== Arabidopsis thaliana PNSB2 (Photosynthetic NDH subunit of subcomplex B 2, chloroplastic) ==

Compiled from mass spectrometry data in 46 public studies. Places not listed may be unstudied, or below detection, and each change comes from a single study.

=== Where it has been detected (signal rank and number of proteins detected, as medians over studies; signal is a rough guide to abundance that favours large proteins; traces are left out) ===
- whole plant	rank 930 of 4600 (3 studies, 920 to 3300)
- leaf	rank 700 of 2600 (10 studies, middle half 520 to 1000)
- shoot	rank 1000 of 4400 (5 studies, 810 to 4400)
- rosette	rank 810 of 2700 (4 studies, 580 to 1400)
- seedling	rank 1300 of 4500 (12 studies, middle half 810 to 1500)
- leaf epidermis (Arabidopsis thaliana with Fusarium graminearum)	rank 2100 of 3600 (1 study)

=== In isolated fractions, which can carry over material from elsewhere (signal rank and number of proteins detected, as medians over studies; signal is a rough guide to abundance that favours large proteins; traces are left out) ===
- thylakoid, stroma lamellae	rank 48 of 410 (1 study)
- thylakoid, grana	rank 39 of 240 (1 study)
- shoot, thylakoids	rank 130 of 2600 (1 study)
- chloroplasts	rank 180 of 3700 (1 study)
- leaf, chloroplasts	rank 140 of 1400 (1 study)
- leaf, thylakoid membranes	rank 170 of 1100 (3 studies, 120 to 210)
- leaf, cell wall	rank 630 of 2300 (1 study)

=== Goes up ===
- cold (5 °C, 7 days) in the dark vs 20 °C at standard light, both with dexamethasone, in leaves of hydroponically grown Arabidopsis thaliana plants carrying dexamethasone-inducible HvCKX2 (DEX:CKX): 2.2x
- 24 h white light vs 0 h (etiolated), in whole seedlings of Arabidopsis thaliana Col-0 grown 3 days in the dark: 3.2x (n=3)
- 48 h white light vs 0 h (etiolated), in whole seedlings of Arabidopsis thaliana Col-0 grown 3 days in the dark: 5.7x (n=3)
- 72 h white light vs 0 h (etiolated), in whole seedlings of Arabidopsis thaliana Col-0 grown 3 days in the dark: 8.2x (n=3)
- 96 h white light vs 0 h (etiolated), in whole seedlings of Arabidopsis thaliana Col-0 grown 3 days in the dark: 7.9x (n=3)

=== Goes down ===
- iron deficiency vs control, in rosette leaves of hydroponically grown Arabidopsis thaliana Col-0 plants: 2.6x (n=4)
- simultaneous copper and iron deficiency vs control, in rosette leaves of hydroponically grown Arabidopsis thaliana Col-0 plants: 2.8x (n=4)
- pNHP1 line vs wild type, in leaves of 28-day-old Arabidopsis thaliana plants: 1.7x (n=3)
- pNHP2 line vs wild type, in leaves of 28-day-old Arabidopsis thaliana plants: 1.7x (n=3)
- gun1-101 clpc1 double mutant (20 days) vs wild type (11 days), in seedlings of Arabidopsis thaliana Col-0: 2.4x (n=3)
- 150 mM NaCl for 2 days vs untreated, in Col-0, in seedlings of Arabidopsis thaliana Col-0: 2x (n=3)
- var1-1 mutant vs wild type, under cold stress at 12 °C, in whole Arabidopsis thaliana plants: 68x (n=3)
- proUBQ10::sfGFP-MfnG (OMY-producing) vs wild type, in shoots of 14-day-old Arabidopsis thaliana seedlings grown on MS Gelzan plates: 2.3x (n=3)
- nitrogen starvation vs control with nitrogen, in Arabidopsis thaliana Col-0 plants: 4.5x (n=4)
- nitrogen starvation vs control with nitrogen, in atg7 knockout, in Arabidopsis thaliana plants: quantified only in atg7 control (n=4)

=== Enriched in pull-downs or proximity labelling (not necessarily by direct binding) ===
- AHA-labelled click enrichment vs no-AHA control, in click-enriched newly synthesized proteins from Arabidopsis thaliana seedlings: 2.2x (n=4)